Inosine-5'-monophosphate dehydrogenase (IMPDH2) in Canis lupus

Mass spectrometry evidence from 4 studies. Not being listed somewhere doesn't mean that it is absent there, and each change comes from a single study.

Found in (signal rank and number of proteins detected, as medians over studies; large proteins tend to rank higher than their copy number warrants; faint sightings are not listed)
• mammary tumor — no. 790 of 2000 (1 study)
• SI-6 cells (Canis lupus familiaris with Influenza A virus) — no. 690 of 1300 (1 study)
• MDCK cells (Canis lupus familiaris with Influenza A virus) — no. 710 of 1300 (1 study)
• endothelial colony-forming cells — no. 1900 of 7200 (1 study)

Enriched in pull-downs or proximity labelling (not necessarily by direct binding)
• streptavidin pull-downs of APEX2 proximity-labelled proteins from MDCK-II cells; Pals1-APEX2-EGFP with H2O2 (0 min) vs no-peroxide control: 24× (n=3)